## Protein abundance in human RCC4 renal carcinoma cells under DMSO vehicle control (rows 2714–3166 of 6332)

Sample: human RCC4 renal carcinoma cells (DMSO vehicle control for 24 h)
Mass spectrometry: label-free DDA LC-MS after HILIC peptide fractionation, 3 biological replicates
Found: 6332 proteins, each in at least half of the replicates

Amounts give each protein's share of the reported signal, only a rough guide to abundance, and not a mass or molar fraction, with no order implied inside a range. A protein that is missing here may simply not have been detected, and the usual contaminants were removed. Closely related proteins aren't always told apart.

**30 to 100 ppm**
AARS2 (Alanine--tRNA ligase, mitochondrial) [Q5JTZ9]
ABCD3 (ATP-binding cassette sub-family D member 3) [P28288]
ABHD11 (sn-1-specific diacylglycerol lipase ABHD11) [Q8NFV4]
ACACA (Acetyl-CoA carboxylase 1) [Q13085]
ACBD5 (Acyl-CoA-binding domain-containing protein 5) [Q5T8D3]
ACOT1 (Acyl-coenzyme A thioesterase 1) [Q86TX2]
ACTR10 (Actin-related protein 10) [Q9NZ32]
ADD2 (Beta-adducin) [P35612]
ADPGK (ADP-dependent glucokinase) [Q9BRR6]
AFG3L2 (Mitochondrial inner membrane m-AAA protease component AFG3L2) [Q9Y4W6]
AGAP3 (Arf-GAP with GTPase, ANK repeat and PH domain-containing protein 3) [Q96P47]
AGRN (Agrin) [O00468]
AKT1 (RAC-alpha serine/threonine-protein kinase) [P31749]
ALDH6A1 (Methylmalonate-semialdehyde/malonate-semialdehyde dehydrogenase [acylating], mitochondrial) [Q02252]
ALKBH5 (RNA demethylase ALKBH5) [Q6P6C2]
ANK2 (Ankyrin-2) [Q01484]
ANKMY2 (Ankyrin repeat and MYND domain-containing protein 2) [Q8IV38]
ANLN (Anillin) [Q9NQW6]
ANO10 (Anoctamin-10) [Q9NW15]
ANO6 (Anoctamin-6) [Q4KMQ2]
AP2A2 (AP-2 complex subunit alpha-2) [O94973]
APOOL (MICOS complex subunit MIC27) [Q6UXV4]
AQR (RNA helicase aquarius) [O60306]
ARFGEF1 (Brefeldin A-inhibited guanine nucleotide-exchange protein 1) [Q9Y6D6]
ARFIP1 (Arfaptin-1) [P53367]
ARGLU1 (Arginine and glutamate-rich protein 1) [Q9NWB6]
ARHGAP29 (Rho GTPase-activating protein 29) [Q52LW3]
ARHGAP31 (Rho GTPase-activating protein 31) [Q2M1Z3]
ARHGAP4 (Rho GTPase-activating protein 4) [P98171]
ARHGEF16 (Rho guanine nucleotide exchange factor 16) [Q5VV41]
ARHGEF17 (Rho guanine nucleotide exchange factor 17) [Q96PE2]
ARHGEF2 (Rho guanine nucleotide exchange factor 2) [Q92974]
ARID1A (AT-rich interactive domain-containing protein 1A) [O14497]
ARMC10 (Armadillo repeat-containing protein 10) [Q8N2F6]
ARMCX3 (Armadillo repeat-containing X-linked protein 3) [Q9UH62]
ARSL (Arylsulfatase L) [P51690]
ATAD2 (ATPase family AAA domain-containing protein 2) [Q6PL18]
ATAD3B (ATPase family AAA domain-containing protein 3B) [Q5T9A4]
ATG4B (Cysteine protease ATG4B) [Q9Y4P1]
ATM (Serine-protein kinase ATM) [Q13315]
ATP6V0A1 (V-type proton ATPase 116 kDa subunit a 1) [Q93050]
ATP6V1H (V-type proton ATPase subunit H) [Q9UI12]
AXL (Tyrosine-protein kinase receptor UFO) [P30530]
BAIAP2 (BAR/IMD domain-containing adapter protein 2) [Q9UQB8]
BAIAP2L1 (BAR/IMD domain-containing adapter protein 2-like 1) [Q9UHR4]
BCAS2 (Pre-mRNA-splicing factor SPF27) [O75934]
BCKDHA (2-oxoisovalerate dehydrogenase subunit alpha, mitochondrial) [P12694]
BCLAF3 (BCLAF1 and THRAP3 family member 3) [A2AJT9]
BDH2 (Dehydrogenase/reductase SDR family member 6) [Q9BUT1]
BLTP2 (Bridge-like lipid transfer protein family member 2) [Q14667]
BNIP3 (BCL2/adenovirus E1B 19 kDa protein-interacting protein 3) [Q12983]
BNIP3L (BCL2/adenovirus E1B 19 kDa protein-interacting protein 3-like) [O60238]
BRWD1 (Bromodomain and WD repeat-containing protein 1) [Q9NSI6]
BTAF1 (TATA-binding protein-associated factor 172) [O14981]
BUD31 (Protein BUD31 homolog) [P41223]
CA2 (Carbonic anhydrase 2) [P00918]
CASP7 (Caspase-7) [P55210]
CASP8 (Caspase-8) [Q14790]
CCDC50 (Coiled-coil domain-containing protein 50) [Q8IVM0]
CCDC6 (Coiled-coil domain-containing protein 6) [Q16204]
CDC23 (Cell division cycle protein 23 homolog) [Q9UJX2]
CDC42BPB (Serine/threonine-protein kinase MRCK beta) [Q9Y5S2]
CDC73 (Parafibromin) [Q6P1J9]
CDKL5 (Cyclin-dependent kinase-like 5) [O76039]
CDKN2AIP (CDKN2A-interacting protein) [Q9NXV6]
CELF1 (CUGBP Elav-like family member 1) [Q92879]
CEP55 (Centrosomal protein of 55 kDa) [Q53EZ4]
CHCHD6 (MICOS complex subunit MIC25) [Q9BRQ6]
CHMP3 (Charged multivesicular body protein 3) [Q9Y3E7]
CHMP4A (Charged multivesicular body protein 4a) [Q9BY43]
CIAO2B (Cytosolic iron-sulfur assembly component 2B) [Q9Y3D0]
CLCC1 (Chloride channel CLIC-like protein 1) [Q96S66]
CLEC16A (Protein CLEC16A) [Q2KHT3]
CLIP2 (CAP-Gly domain-containing linker protein 2) [Q9UDT6]
CLN3 (Battenin) [Q13286]
CLNS1A (Methylosome subunit pICln) [P54105]
CMAS (N-acylneuraminate cytidylyltransferase) [Q8NFW8]
COA6 (Cytochrome c oxidase assembly factor 6 homolog) [Q5JTJ3]
COASY (Bifunctional coenzyme A synthase) [Q13057]
COMMD3 (COMM domain-containing protein 3) [Q9UBI1]
COPS7A (COP9 signalosome complex subunit 7a) [Q9UBW8]
CPNE7 (Copine-7) [Q9UBL6]
CRB3 (Protein crumbs homolog 3) [Q9BUF7]
CRISPLD2 (Cysteine-rich secretory protein LCCL domain-containing 2) [Q9H0B8]
CRYBG3 (Very large A-kinase anchor protein) [Q68DQ2]
CTR9 (RNA polymerase-associated protein CTR9 homolog) [Q6PD62]
CWF19L2 (CWF19-like protein 2) [Q2TBE0]
CYP51A1 (Lanosterol 14-alpha demethylase) [Q16850]
DCTN4 (Dynactin subunit 4) [Q9UJW0]
DDI2 (Protein DDI1 homolog 2) [Q5TDH0]
DDX24 (ATP-dependent RNA helicase DDX24) [Q9GZR7]
DDX31 (ATP-dependent DNA helicase DDX31) [Q9H8H2]
DDX49 (Probable ATP-dependent RNA helicase DDX49) [Q9Y6V7]
DERL1 (Derlin-1) [Q9BUN8]
DERL2 (Derlin-2) [Q9GZP9]
DFFA (DNA fragmentation factor subunit alpha) [O00273]
DHRS7 (Dehydrogenase/reductase SDR family member 7) [Q9Y394]
DHX29 (ATP-dependent RNA helicase DHX29) [Q7Z478]
DHX38 (Pre-mRNA-splicing factor ATP-dependent RNA helicase PRP16) [Q92620]
DIAPH2 (Protein diaphanous homolog 2) [O60879]
DNAJA3 (DnaJ homolog subfamily A member 3, mitochondrial) [Q96EY1]
DNAJC1 (DnaJ homolog subfamily C member 1) [Q96KC8]
DNAJC13 (DnaJ homolog subfamily C member 13) [O75165]
DNAJC3 (DnaJ homolog subfamily C member 3) [Q13217]
DOCK7 (Dedicator of cytokinesis protein 7) [Q96N67]
DOP1B (Protein DOP1B) [Q9Y3R5]
ECE1 (Endothelin-converting enzyme 1) [P42892]
EDC3 (Enhancer of mRNA-decapping protein 3) [Q96F86]
EDC4 (Enhancer of mRNA-decapping protein 4) [Q6P2E9]
EEF2K (Eukaryotic elongation factor 2 kinase) [O00418]
EFR3A (Protein EFR3 homolog A) [Q14156]
EHBP1 (EH domain-binding protein 1) [Q8NDI1]
EHBP1L1 (EH domain-binding protein 1-like protein 1) [Q8N3D4]
EIF4ENIF1 (Eukaryotic translation initiation factor 4E transporter) [Q9NRA8]
ELP4 (Elongator complex protein 4) [Q96EB1]
EMC2 (ER membrane protein complex subunit 2) [Q15006]
EMC7 (Endoplasmic reticulum membrane protein complex subunit 7) [Q9NPA0]
ENPEP (Glutamyl aminopeptidase) [Q07075]
EPHB2 (Ephrin type-B receptor 2) [P29323]
EPN1 (Epsin-1) [Q9Y6I3]
EPS15 (Epidermal growth factor receptor substrate 15) [P42566]
ERAL1 (GTPase Era, mitochondrial) [O75616]
ERI1 (3'-5' exoribonuclease 1) [Q8IV48]
ESPL1 (Separin) [Q14674]
ESS2 (Splicing factor ESS-2 homolog) [Q96DF8]
EXOC1 (Exocyst complex component 1) [Q9NV70]
EXOSC10 (Exosome complex component 10) [Q01780]
EXOSC6 (Exosome complex component MTR3) [Q5RKV6]
FADD (FAS-associated death domain protein) [Q13158]
FAF1 (FAS-associated factor 1) [Q9UNN5]
FAM32A (Protein FAM32A) [Q9Y421]
FAM98B (Protein FAM98B) [Q52LJ0]
FDFT1 (Squalene synthase) [P37268]
FECH (Ferrochelatase, mitochondrial) [P22830]
FHL3 (Four and a half LIM domains protein 3) [Q13643]
FLYWCH2 (FLYWCH family member 2) [Q96CP2]
FTO (Alpha-ketoglutarate-dependent dioxygenase FTO) [Q9C0B1]
FUNDC2 (FUN14 domain-containing protein 2) [Q9BWH2]
GABARAPL1 (Gamma-aminobutyric acid receptor-associated protein-like 1) [Q9H0R8]
GAL3ST1 (Galactosylceramide sulfotransferase) [Q99999]
GATB (Glutamyl-tRNA(Gln) amidotransferase subunit B, mitochondrial) [O75879]
GFER (FAD-linked sulfhydryl oxidase ALR) [P55789]
GFUS (GDP-L-fucose synthase) [Q13630]
GGT7 (Glutathione hydrolase 7) [Q9UJ14]
GLTP (Glycolipid transfer protein) [Q9NZD2]
GMPPB (Mannose-1-phosphate guanylyltransferase catalytic subunit beta) [Q9Y5P6]
GMPR2 (GMP reductase 2) [Q9P2T1]
GNB4 (Guanine nucleotide-binding protein subunit beta-4) [Q9HAV0]
GNPTG (N-acetylglucosamine-1-phosphotransferase subunit gamma) [Q9UJJ9]
GOLGA5 (Golgin subfamily A member 5) [Q8TBA6]
GOLIM4 (Golgi integral membrane protein 4) [O00461]
GPKOW (G-patch domain and KOW motifs-containing protein) [Q92917]
GPX1 (Glutathione peroxidase 1) [P07203]
GRIPAP1 (GRIP1-associated protein 1) [Q4V328]
GTF2F1 (General transcription factor IIF subunit 1) [P35269]
GTF3C4 (General transcription factor 3C polypeptide 4) [Q9UKN8]
HDHD5 (Haloacid dehalogenase-like hydrolase domain-containing 5) [Q9BXW7]
HECTD1 (E3 ubiquitin-protein ligase HECTD1) [Q9ULT8]
HELZ (Probable helicase with zinc finger domain) [P42694]
HINT2 (Adenosine 5'-monophosphoramidase HINT2) [Q9BX68]
HOMER1 (Homer protein homolog 1) [Q86YM7]
HOOK3 (Protein Hook homolog 3) [Q86VS8]
HSDL2 (Hydroxysteroid dehydrogenase-like protein 2) [Q6YN16]
IDH3B (Isocitrate dehydrogenase [NAD] subunit beta, mitochondrial) [O43837]
ILKAP (Integrin-linked kinase-associated serine/threonine phosphatase 2C) [Q9H0C8]
ILVBL (2-hydroxyacyl-CoA lyase 2) [A1L0T0]
INTS3 (Integrator complex subunit 3) [Q68E01]
IPO8 (Importin-8) [O15397]
IQGAP3 (Ras GTPase-activating-like protein IQGAP3) [Q86VI3]
IRAK4 (Interleukin-1 receptor-associated kinase 4) [Q9NWZ3]
IRGQ (Immunity-related GTPase family Q protein) [Q8WZA9]
ISOC1 (Isochorismatase domain-containing protein 1) [Q96CN7]
KCTD5 (BTB/POZ domain-containing protein KCTD5) [Q9NXV2]
KDM3B (Lysine-specific demethylase 3B) [Q7LBC6]
KGD4 (Alpha-ketoglutarate dehydrogenase component 4) [P82909]
KIFBP (KIF-binding protein) [Q96EK5]
KLC1 (Kinesin light chain 1) [Q07866]
KLHDC7A (Kelch domain-containing protein 7A) [Q5VTJ3]
LAGE3 (EKC/KEOPS complex subunit LAGE3) [Q14657]
LAMTOR5 (Ragulator complex protein LAMTOR5) [O43504]
LGMN (Legumain) [Q99538]
LIG1 (DNA ligase 1) [P18858]
LIPA (Lysosomal acid lipase/cholesteryl ester hydrolase) [P38571]
LLPH (Protein LLP homolog) [Q9BRT6]
LMAN2L (VIP36-like protein) [Q9H0V9]
LMF2 (Lipase maturation factor 2) [Q9BU23]
LPCAT3 (Lysophospholipid acyltransferase 5) [Q6P1A2]
LPIN1 (Phosphatidate phosphatase LPIN1) [Q14693]
LRBA (Lipopolysaccharide-responsive and beige-like anchor protein) [P50851]
LRRC40 (Leucine-rich repeat-containing protein 40) [Q9H9A6]
LRRC42 (Leucine-rich repeat-containing protein 42) [Q9Y546]
LRSAM1 (E3 ubiquitin-protein ligase LRSAM1) [Q6UWE0]
LSM12 (Protein LSM12) [Q3MHD2]
LSM7 (U6 snRNA-associated Sm-like protein LSm7) [Q9UK45]
LYPLA2 (Acyl-protein thioesterase 2) [O95372]
LZTFL1 (Leucine zipper transcription factor-like protein 1) [Q9NQ48]
MAD2L1 (Mitotic spindle assembly checkpoint protein MAD2A) [Q13257]
MAIP1 (m-AAA protease-interacting protein 1, mitochondrial) [Q8WWC4]
MALT1 (Mucosa-associated lymphoid tissue lymphoma translocation protein 1) [Q9UDY8]
MAN1B1 (Endoplasmic reticulum mannosyl-oligosaccharide 1,2-alpha-mannosidase) [Q9UKM7]
MAPKAPK2 (MAP kinase-activated protein kinase 2) [P49137]
MARK2 (Serine/threonine-protein kinase MARK2) [Q7KZI7]
MBNL1 (Muscleblind-like protein 1) [Q9NR56]
MCU (Calcium uniporter protein, mitochondrial) [Q8NE86]
MED15 (Mediator of RNA polymerase II transcription subunit 15) [Q96RN5]
METTL16 (RNA N(6)-adenosine-methyltransferase METTL16) [Q86W50]
MGME1 (Mitochondrial genome maintenance exonuclease 1) [Q9BQP7]
MGMT (Methylated-DNA--protein-cysteine methyltransferase) [P16455]
MICOS13 (MICOS complex subunit MIC13) [Q5XKP0]
MIX23 (Protein MIX23) [Q4VC31]
MMP24OS (Protein MMP24OS) [A0A0U1RRL7]
MOXD1 (DBH-like monooxygenase protein 1) [Q6UVY6]
MRI1 (Methylthioribose-1-phosphate isomerase) [Q9BV20]
MRPL17 (Large ribosomal subunit protein bL17m) [Q9NRX2]
MRPL19 (Large ribosomal subunit protein bL19m) [P49406]
MRPL20 (Large ribosomal subunit protein bL20m) [Q9BYC9]
MRPL21 (Large ribosomal subunit protein bL21m) [Q7Z2W9]
MRPL37 (Large ribosomal subunit protein mL37) [Q9BZE1]
MRPL44 (Large ribosomal subunit protein mL44) [Q9H9J2]
MRPL49 (Large ribosomal subunit protein mL49) [Q13405]
MRPL57 (Large ribosomal subunit protein mL63) [Q9BQC6]
MRPS12 (Small ribosomal subunit protein uS12m) [O15235]
MRPS15 (Small ribosomal subunit protein uS15m) [P82914]
MRPS16 (Small ribosomal subunit protein bS16m) [Q9Y3D3]
MRPS17 (Small ribosomal subunit protein uS17m) [Q9Y2R5]
MRPS21 (Small ribosomal subunit protein bS21m) [P82921]
MRPS24 (Small ribosomal subunit protein uS3m) [Q96EL2]
MRPS6 (Small ribosomal subunit protein bS6m) [P82932]
MSH2 (DNA mismatch repair protein Msh2) [P43246]
MSH6 (DNA mismatch repair protein Msh6) [P52701]
MSL1 (Male-specific lethal 1 homolog) [Q68DK7]
MTPAP (Poly(A) RNA polymerase, mitochondrial) [Q9NVV4]
MTUS1 (Microtubule-associated tumor suppressor 1) [Q9ULD2]
MVB12A (Multivesicular body subunit 12A) [Q96EY5]
MXRA8 (Matrix remodeling-associated protein 8) [Q9BRK3]
MYCBP (c-Myc-binding protein) [Q99417]
MYH10 (Myosin-10) [P35580]
MYL6B (Myosin light chain 6B) [P14649]
MYO19 (Unconventional myosin-XIX) [Q96H55]
NBN (Nibrin) [O60934]
NCAPG (Condensin complex subunit 3) [Q9BPX3]
NCAPG2 (Condensin-2 complex subunit G2) [Q86XI2]
NCAPH (Condensin complex subunit 2) [Q15003]
NCBP1 (Nuclear cap-binding protein subunit 1) [Q09161]
NCKAP5L (Nck-associated protein 5-like) [Q9HCH0]
NCOA6 (Nuclear receptor coactivator 6) [Q14686]
NDUFA4L2 (NADH dehydrogenase [ubiquinone] 1 alpha subcomplex subunit 4-like 2) [Q9NRX3]
NDUFAB1 (Acyl carrier protein, mitochondrial) [O14561]
NDUFAF2 (NADH dehydrogenase [ubiquinone] 1 alpha subcomplex assembly factor 2) [Q8N183]
NDUFAF4 (NADH dehydrogenase [ubiquinone] 1 alpha subcomplex assembly factor 4) [Q9P032]
NDUFB11 (NADH dehydrogenase [ubiquinone] 1 beta subcomplex subunit 11, mitochondrial) [Q9NX14]
NDUFB6 (NADH dehydrogenase [ubiquinone] 1 beta subcomplex subunit 6) [O95139]
NEDD1 (Protein NEDD1) [Q8NHV4]
NEDD4 (E3 ubiquitin-protein ligase NEDD4) [P46934]
NFKB1 (Nuclear factor NF-kappa-B p105 subunit) [P19838]
NHS (Actin remodeling regulator NHS) [Q6T4R5]
NKTR (NK-tumor recognition protein) [P30414]
NMRAL1 (NmrA-like family domain-containing protein 1) [Q9HBL8]
NOC3L (Nucleolar complex protein 3 homolog) [Q8WTT2]
NOL10 (Nucleolar protein 10) [Q9BSC4]
NOP10 (H/ACA ribonucleoprotein complex subunit 3) [Q9NPE3]
NOP14 (Nucleolar protein 14) [P78316]
NRDE2 (Nuclear exosome regulator NRDE2) [Q9H7Z3]
NRG1 (Pro-neuregulin-1, membrane-bound isoform) [Q02297]
NT5C2 (Cytosolic purine 5'-nucleotidase) [P49902]
NTAN1 (Protein N-terminal asparagine amidohydrolase) [Q96AB6]
NUDCD1 (NudC domain-containing protein 1) [Q96RS6]
NUFIP2 (FMR1-interacting protein NUFIP2) [Q7Z417]
NUP107 (Nuclear pore complex protein Nup107) [P57740]
NUP188 (Nucleoporin NUP188) [Q5SRE5]
NUP43 (Nucleoporin Nup43) [Q8NFH3]
NUP58 (Nucleoporin p58/p45) [Q9BVL2]
NUP85 (Nuclear pore complex protein Nup85) [Q9BW27]
NUP98 (Nuclear pore complex protein Nup98-Nup96) [P52948]
NUPR1 (Nuclear protein 1) [O60356]
OGT (UDP-N-acetylglucosamine--peptide N-acetylglucosaminyltransferase 110 kDa subunit) [O15294]
ORMDL3 (ORM1-like protein 3) [Q8N138]
OSBPL11 (Oxysterol-binding protein-related protein 11) [Q9BXB4]
OSBPL1A (Oxysterol-binding protein-related protein 1) [Q9BXW6]
OTULIN (Ubiquitin thioesterase otulin) [Q96BN8]
PAIP1 (Polyadenylate-binding protein-interacting protein 1) [Q9H074]
PAPSS1 (Bifunctional 3'-phosphoadenosine 5'-phosphosulfate synthase 1) [O43252]
PATL1 (Protein PAT1 homolog 1) [Q86TB9]
PCNT (Pericentrin) [O95613]
PDCD2L (Programmed cell death protein 2-like) [Q9BRP1]
PDCD4 (Programmed cell death protein 4) [Q53EL6]
PDE6D (Retinal rod rhodopsin-sensitive cGMP 3',5'-cyclic phosphodiesterase subunit delta) [O43924]
PDIA5 (Protein disulfide-isomerase A5) [Q14554]
PDK1 ([Pyruvate dehydrogenase (acetyl-transferring)] kinase isozyme 1, mitochondrial) [Q15118]
PDPR (Pyruvate dehydrogenase phosphatase regulatory subunit, mitochondrial) [Q8NCN5]
PDRG1 (p53 and DNA damage-regulated protein 1) [Q9NUG6]
PEF1 (Peflin) [Q9UBV8]
PEX14 (Peroxisomal membrane protein PEX14) [O75381]
PGK2 (Phosphoglycerate kinase 2) [P07205]
PHLPP1 (PH domain leucine-rich repeat-containing protein phosphatase 1) [O60346]
PHRF1 (PHD and RING finger domain-containing protein 1) [Q9P1Y6]
PIEZO1 (Piezo-type mechanosensitive ion channel component 1) [Q92508]
PITRM1 (Presequence protease, mitochondrial) [Q5JRX3]
PLCG1 (1-phosphatidylinositol 4,5-bisphosphate phosphodiesterase gamma-1) [P19174]
POLE4 (DNA polymerase epsilon subunit 4) [Q9NR33]
POLR1A (DNA-directed RNA polymerase I subunit RPA1) [O95602]
POLR1E (DNA-directed RNA polymerase I subunit RPA49) [Q9GZS1]
POLR2J/POLR2J2 (DNA-directed RNA polymerase II subunit RPB11-a) [P52435]
POLR3C (DNA-directed RNA polymerase III subunit RPC3) [Q9BUI4]
POLRMT (DNA-directed RNA polymerase, mitochondrial) [O00411]
POM121C (Nuclear envelope pore membrane protein POM 121C) [A8CG34]
PPID (Peptidyl-prolyl cis-trans isomerase D) [Q08752]
PPM1B (Protein phosphatase 1B) [O75688]
PPM1F (Protein phosphatase 1F) [P49593]
PPP2R5A (Serine/threonine-protein phosphatase 2A 56 kDa regulatory subunit alpha isoform) [Q15172]
PPP2R5E (Serine/threonine-protein phosphatase 2A 56 kDa regulatory subunit epsilon isoform) [Q16537]
PPP4R2 (Serine/threonine-protein phosphatase 4 regulatory subunit 2) [Q9NY27]
PQBP1 (Polyglutamine-binding protein 1) [O60828]
PRAF2 (PRA1 family protein 2) [O60831]
PRKAB1 (5'-AMP-activated protein kinase subunit beta-1) [Q9Y478]
PROCR (Endothelial protein C receptor) [Q9UNN8]
PRPF3 (U4/U6 small nuclear ribonucleoprotein Prp3) [O43395]
PRPF40A (Pre-mRNA-processing factor 40 homolog A) [O75400]
PRPSAP1 (Phosphoribosyl pyrophosphate synthase-associated protein 1) [Q14558]
PRSS23 (Serine protease 23) [O95084]
PTGES2 (Prostaglandin E synthase 2) [Q9H7Z7]
PTGR1 (Prostaglandin reductase 1) [Q14914]
PTPN23 (Tyrosine-protein phosphatase non-receptor type 23) [Q9H3S7]
PTPN6 (Tyrosine-protein phosphatase non-receptor type 6) [P29350]
PTPRF (Receptor-type tyrosine-protein phosphatase F) [P10586]
PUS1 (Pseudouridylate synthase 1 homolog) [Q9Y606]
PUS7 (Pseudouridylate synthase 7 homolog) [Q96PZ0]
QNG1 (Queuosine 5'-phosphate N-glycosylase/hydrolase) [Q5T6V5]
RAB3GAP1 (Rab3 GTPase-activating protein catalytic subunit) [Q15042]
RAB43 (Ras-related protein Rab-43) [Q86YS6]
RAB5IF (GEL complex subunit OPTI) [Q9BUV8]
RABEP2 (Rab GTPase-binding effector protein 2) [Q9H5N1]
RAD21 (Double-strand-break repair protein rad21 homolog) [O60216]
RALBP1 (RalA-binding protein 1) [Q15311]
RALGAPA2 (Ral GTPase-activating protein subunit alpha-2) [Q2PPJ7]
RAPH1 (Ras-associated and pleckstrin homology domains-containing protein 1) [Q70E73]
RASA1 (Ras GTPase-activating protein 1) [P20936]
RAVER1 (Ribonucleoprotein PTB-binding 1) [Q8IY67]
RBBP6 (E3 ubiquitin-protein ligase RBBP6) [Q7Z6E9]
RBM12 (RNA-binding protein 12) [Q9NTZ6]
RBM17 (Splicing factor 45) [Q96I25]
RBM19 (Probable RNA-binding protein 19) [Q9Y4C8]
RCC1L (RCC1-like G exchanging factor-like protein) [Q96I51]
RIDA (2-iminobutanoate/2-iminopropanoate deaminase) [P52758]
RMND1 (Required for meiotic nuclear division protein 1 homolog) [Q9NWS8]
RNASEH2A (Ribonuclease H2 subunit A) [O75792]
ROCK1 (Rho-associated protein kinase 1) [Q13464]
ROR2 (Tyrosine-protein kinase transmembrane receptor ROR2) [Q01974]
RPAP1 (RNA polymerase II-associated protein 1) [Q9BWH6]
RPAP2 (Putative RNA polymerase II subunit B1 CTD phosphatase RPAP2) [Q8IXW5]
RPL22L1 (Ribosomal protein eL22-like) [Q6P5R6]
RPP30 (Ribonuclease P protein subunit p30) [P78346]
RPRD2 (Regulation of nuclear pre-mRNA domain-containing protein 2) [Q5VT52]
RPTOR (Regulatory-associated protein of mTOR) [Q8N122]
RRAGA (Ras-related GTP-binding protein A) [Q7L523]
RRP1B (Ribosomal RNA processing protein 1 homolog B) [Q14684]
RRP8 (Ribosomal RNA-processing protein 8) [O43159]
RTKN (Rhotekin) [Q9BST9]
RYBP (RING1 and YY1-binding protein) [Q8N488]
SAR1B (Small COPII coat GTPase SAR1B) [Q9Y6B6]
SDF2 (Stromal cell-derived factor 2) [Q99470]
SEC24D (Protein transport protein Sec24D) [O94855]
SEC63 (Translocation protein SEC63 homolog) [Q9UGP8]
SELENOF (Selenoprotein F) [O60613]
SENP3 (Sentrin-specific protease 3) [Q9H4L4]
SERF2 (Small EDRK-rich factor 2) [P84101]
SH3GLB2 (Endophilin-B2) [Q9NR46]
SHPK (Sedoheptulokinase) [Q9UHJ6]
SHROOM3 (Protein Shroom3) [Q8TF72]
SLC1A4 (Neutral amino acid transporter A) [P43007]
SLC25A10 (Mitochondrial dicarboxylate carrier) [Q9UBX3]
SLC25A44 (Solute carrier family 25 member 44) [Q96H78]
SLC30A1 (Proton-coupled zinc antiporter SLC30A1) [Q9Y6M5]
SLC6A6 (Sodium- and chloride-dependent taurine transporter) [P31641]
SLC9A8 (Sodium/hydrogen exchanger 8) [Q9Y2E8]
SLK (STE20-like serine/threonine-protein kinase) [Q9H2G2]
SMARCD2 (SWI/SNF-related matrix-associated actin-dependent regulator of chromatin subfamily D member 2) [Q92925]
SMARCE1 (SWI/SNF-related matrix-associated actin-dependent regulator of chromatin subfamily E member 1) [Q969G3]
SMC6 (Structural maintenance of chromosomes protein 6) [Q96SB8]
SNX27 (Sorting nexin-27) [Q96L92]
SP1 (Transcription factor Sp1) [P08047]
SPC24 (Kinetochore protein Spc24) [Q8NBT2]
SPNS1 (Protein spinster homolog 1) [Q9H2V7]
SPP1 (Osteopontin) [P10451]
SRC (Proto-oncogene tyrosine-protein kinase Src) [P12931]
SRFBP1 (Serum response factor-binding protein 1) [Q8NEF9]
SRP19 (Signal recognition particle 19 kDa protein) [P09132]
SRPK2 (SRSF protein kinase 2) [P78362]
STAG1 (Cohesin subunit SA-1) [Q8WVM7]
STAMBP (STAM-binding protein) [O95630]
STAU2 (Double-stranded RNA-binding protein Staufen homolog 2) [Q9NUL3]
STK24 (Serine/threonine-protein kinase 24) [Q9Y6E0]
STT3B (Dolichyl-diphosphooligosaccharide--protein glycosyltransferase subunit STT3B) [Q8TCJ2]
STX11 (Syntaxin-11) [O75558]
STX3 (Syntaxin-3) [Q13277]
STX4 (Syntaxin-4) [Q12846]
STX5 (Syntaxin-5) [Q13190]
SUMF2 (Inactive C-alpha-formylglycine-generating enzyme 2) [Q8NBJ7]
SUPV3L1 (ATP-dependent RNA helicase SUPV3L1, mitochondrial) [Q8IYB8]
SYMPK (Symplekin) [Q92797]
TAP2 (Antigen peptide transporter 2) [Q03519]
TBC1D9B (TBC1 domain family member 9B) [Q66K14]
TBL1XR1 (F-box-like/WD repeat-containing protein TBL1XR1) [Q9BZK7]
TENM3 (Teneurin-3) [Q9P273]
TEX10 (Testis-expressed protein 10) [Q9NXF1]
TIA1 (Cytotoxic granule associated RNA binding protein TIA1) [P31483]
TIMM8B (Mitochondrial import inner membrane translocase subunit Tim8 B) [Q9Y5J9]
TK1 (Thymidine kinase, cytosolic) [P04183]
TKFC (Triokinase/FMN cyclase) [Q3LXA3]
TLN2 (Talin-2) [Q9Y4G6]
TMEM205 (Transmembrane protein 205) [Q6UW68]
TMUB1 (Transmembrane and ubiquitin-like domain-containing protein 1) [Q9BVT8]
TNFAIP3 (Tumor necrosis factor alpha-induced protein 3) [P21580]
TOP2A (DNA topoisomerase 2-alpha) [P11388]
TP53BP1 (TP53-binding protein 1) [Q12888]
TP53BP2 (Apoptosis-stimulating of p53 protein 2) [Q13625]
TP53RK (EKC/KEOPS complex subunit TP53RK) [Q96S44]
TRMT1L (tRNA (guanine(27)-N(2))-dimethyltransferase) [Q7Z2T5]
TSC22D2 (TSC22 domain family protein 2) [O75157]
TSC22D4 (TSC22 domain family protein 4) [Q9Y3Q8]
TTC27 (Tetratricopeptide repeat protein 27) [Q6P3X3]
TTC9C (Tetratricopeptide repeat protein 9C) [Q8N5M4]
TXNDC9 (Thioredoxin domain-containing protein 9) [O14530]
UBA5 (Ubiquitin-like modifier-activating enzyme 5) [Q9GZZ9]
UCHL5 (Ubiquitin carboxyl-terminal hydrolase isozyme L5) [Q9Y5K5]
UFD1 (Ubiquitin recognition factor in ER-associated degradation protein 1) [Q92890]
UGT1A7 (UDP-glucuronosyltransferase 1A7) [Q9HAW7]
UQCC1 (Ubiquinol-cytochrome c reductase complex assembly factor 1) [Q9NVA1]
UQCRQ (Cytochrome b-c1 complex subunit 8) [O14949]
USP47 (Ubiquitin carboxyl-terminal hydrolase 47) [Q96K76]
VLDLR (Very low-density lipoprotein receptor) [P98155]
VMP1 (Vacuole membrane protein 1) [Q96GC9]
VPS26B (Vacuolar protein sorting-associated protein 26B) [Q4G0F5]
VPS51 (Vacuolar protein sorting-associated protein 51 homolog) [Q9UID3]
WASHC2A (WASH complex subunit 2A) [Q641Q2]
WBP2 (WW domain-binding protein 2) [Q969T9]
WDR91 (WD repeat-containing protein 91) [A4D1P6]
XPOT (Exportin-T) [O43592]
YARS2 (Tyrosine--tRNA ligase, mitochondrial) [Q9Y2Z4]
YIF1A (Protein YIF1A) [O95070]
YME1L1 (ATP-dependent zinc metalloprotease YME1L1) [Q96TA2]
YTHDC2 (3'-5' RNA helicase YTHDC2) [Q9H6S0]
YTHDF1 (YTH domain-containing family protein 1) [Q9BYJ9]
ZC3H13 (Zinc finger CCCH domain-containing protein 13) [Q5T200]
ZC3H15 (Zinc finger CCCH domain-containing protein 15) [Q8WU90]
ZC3H6 (Zinc finger CCCH domain-containing protein 6) [P61129]
ZC3HC1 (Zinc finger C3HC-type protein 1) [Q86WB0]
ZFYVE16 (Zinc finger FYVE domain-containing protein 16) [Q7Z3T8]
ZNF395 (Zinc finger protein 395) [Q9H8N7]
ZNF428 (Zinc finger protein 428) [Q96B54]
ZNF618 (Zinc finger protein 618) [Q5T7W0]
ZNF808 (Zinc finger protein 808) [Q8N4W9]
ZNF888 (Zinc finger protein 888) [P0CJ79]